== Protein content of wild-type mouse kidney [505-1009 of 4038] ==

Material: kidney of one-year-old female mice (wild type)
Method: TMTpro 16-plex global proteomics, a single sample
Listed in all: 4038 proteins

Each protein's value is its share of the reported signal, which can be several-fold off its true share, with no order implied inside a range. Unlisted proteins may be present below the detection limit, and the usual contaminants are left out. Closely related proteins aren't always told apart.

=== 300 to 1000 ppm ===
Acaa1b; Acad11; Acad9; Acadsb; Acot9; Acsf2; Actr3; Adk; Afg3l2; Agrn; Ahsg.
Akr1c6; Aldh5a1; Anp32a; Anxa11; Ap2b1; Ap2m1; Arf5; Atic; Atp5f1d; Atp5f1e; Atp5if1.
Atp5me; Atp5mg; Atp6v1d; Auh; Bcap31; Bdh2; Bpgm; C1qbp; Ca1; Cdc42; Ces1f.
Clic5; Cltrn; Cmpk1; Col6a2; Cox6b1; Cox7c; Cryab; Csrp1; Ctnnb1; Ctsd; Cubn.
Cyb5a; Cyp2d26; Dars1; Dctn2; Ddb1; Ddx1; Ddx39b; Ddx5; Dsp; Eea1; Ehd2.
Eif4g1; Eif5a; Enpep; Entpd5; Epb41; Epcam; Farsb; Fkbp4; Fmo1; Folh1; Gc.
Gclm; Gcn1; Gldc; Glod4; Gls; Gm2a; Gnai2; Grhpr; Gsr; Gsto1; Haao.
Hacl1; Hdlbp; Hint1; Hnrnpa3; Hnrnpf; Hnrnpl; Hnrnpul2; Hsph1; Iars2; Ilk; Iqgap2.
Itga1; Kif5b; Kpnb1; Lama5; Lamb2; Lasp1; Lgals1; Lima1; Lmnb1; Map4; Matr3.
Mif; Myl12b; Naca; Ndufa2; Ndufa6; Ndufb10; Ndufs5; Ndufv3; Nid2; Nipsnap1; Nipsnap2.
Nme2; Oplah; Pbld2; Pdcd6ip; Pdzk1ip1; Plg; Pnp; Ppa1; Ppif; Ppp1cb; Prxl2a.
Psma1; Psma3; Psma7; Psmc2; Psmc3; Psmd1; Psmd11; Psmd2; Psme1; Ptbp1; Ptms.
Pygb; Qdpr; Rhoa; Rpn2; Rps13; Rps16; Rps19; Rps2; Rps7; Rps9; Rpsa.
Samm50; Sar1b; Sars1; Scin; Sec31a; Septin9; Serbp1; Serpinb6; Sfxn1; Shmt1; Slc25a1.
Slc25a10; Slc5a2; Snd1; Sorbs2; Ssb; Sugct; Syncrip; Thbs1; Timm44; Tinagl1; Tmod3.
Tpm4; Tpt1; Tst; Ttc38; Txnrd1; Ugdh; Uqcrh; Usp5; Vwa5a; Xylb; Ywhab.
Ywhah.

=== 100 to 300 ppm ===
Aacs; Aadac; Aars1; Abce1; Acaca; Acad8; Acat2; Acin1; Acox3; Acsf3; Acsl5; Actr1a.
Actr2; Add1; Add3; Adhfe1; Adrm1; Adss2; Afm; Ak4; Alad; Ank3; Anxa1; Anxa3.
Ap1g1; Ap3d1; Apmap; Apoe; Arpc1a; Arpc3; Arpc4; As3mt; Asah1; Asph; Atox1; Atp6v0a4.
Atp6v1b1; Atp6v1f; Bcat2; Bckdha; Bgn; Blmh; Bsg; Bzw1; Capg; Capn1; Capza2; Capzb.
Cbx3; Cd36; Cda; Cdh1; Cfh; Cfl2; Cisd3; Ckap5; Ckmt1; Clu; Cmbl; Cnn3.
Coasy; Col12a1; Comt; Copb1; Copb2; Coq8a; Coro1c; Cox7a2; Cse1l; Ctsb; Ctsh; Ctsz.
Cttn; Cyb5b; Cyb5r3; Cyfip2; Cyp2a5; Dao; Dcn; Dcps; Dcxr; Ddah1; Ddost; Dglucy.
Dhfr; Dhx15; Dhx9; Dmd; Dnaja1; Dnaja2; Dnaja3; Dnm2; Dpp3; Dync1li1; Echdc1; Echdc2.
Echdc3; Eci3; Eef1d; Eftud2; Eif2s1; Eif2s2; Eif3c; Eif3g; Eif4a2; Eif4b; Epb41l1; Epb41l2.
Ephx1; Eps8l2; Esyt1; Etf1; Ewsr1; F2; Fech; Fermt2; Fis1; Fmo2; Fus; G6pdx.
Ganab; Gars1; Gart; Gas2; Gda; Gfm1; Glg1; Glo1; Glrx3; Gna13; Gnaq; Gnas.
Gng12; Gnpda1; Gpd1l; Gpx4; Gstt1; H1-2; Hagh; Hdgf; Hdgfl2; Hint2; Hnrnph1; Hsd11b2.
Hsd17b6; Hsd17b8; Hsdl2; Hykk; Iah1; Idh3g; Ighg1; Ighg2b; Ipo5; Itga6; Itih4; L2hgdh.
Lactb; Lama2; Lgmn; Lrba; Lrrc59; Lum; Lyz2; Macroh2a1; Maob; Mep1b; Mettl26; Micos13.
Mlec; Mrpl12; Mtnd4; Mttp; Mtx1; Mvp; Myo18a; Myo1b; Myo1d; Nars1; Naxd; Naxe.
Nccrp1; Ndufa13; Ndufb11; Ndufb4; Ndufb7; Ndufc2; Ndufs7; Ndufs8; Nedd4; Nomo1; Npepps; Nqo1.
Numa1; Ola1; Ig gamma-3 chain C region (P03987); P33monox; Pa2g4; Pacsin2; Palm; Pals2; Parva; Pcbd1; Pdk2; Pdlim5.
Pdxk; Pfkl; Pfkp; Pgls; Pgm2; Pgm3; Pgrmc1; Picalm; Pitpna; Pitrm1; Pklr; Plin1.
Plin3; Plin4; Pmm2; Pmpca; Podxl; Ppic; Ppid; Ppp1r12a; Ppp5c; Prep; Prkar2a; Prkcsh.
Prpf8; Prps2; Psma2; Psma5; Psma6; Psmc1; Psmc4; Psmc5; Psmd12; Psmd13; Psmd3; Psmd6.
Ptgr2; Pura; Rab10; Rab14; Rab1b; Rab2a; Rab5a; Rac1; Raly; Ran; Ranbp2; Rangap1.
Rars1; Rbbp9; Rbmx; Rmdn1; Rpl10; Rpl10a; Rpl12; Rpl3; Rpl4; Rpl5; Rpl9; Rplp2.
Rps12; Rps3a; Rps6; RTRAF; Sacm1l; Samhd1; Scpep1; Sec23a; Septin2; Septin6; Serpina1d; Serpina6.
Serpinb1a; Serpinh1; Sf3b1; Sf3b3; Sh3bgrl3; Skp1; Slc22a19; Slc22a6; Slc23a1; Slc25a20; Slc3a1; Slc5a10.
Smarcc2; Snrnp200; Snx1; Snx2; Snx3; Sorbs1; Sri; Srsf1; Stt3a; Sult1c2; Suox; Susd2.
Tardbp; Tecr; Tjp1; Tmed10; Tmed2; Tnpo1; Tomm70; Top2b; Tpd52; Tpr; Ttr; Txndc17.
Txndc5; Ubap2l; Ube2n; Ubr4; Uggt1; Umod; Uqcrq; Uroc1; Uso1; Vapb; Vars1; Wars1.
Xdh; Xpo1; Yars1; Zmpste24.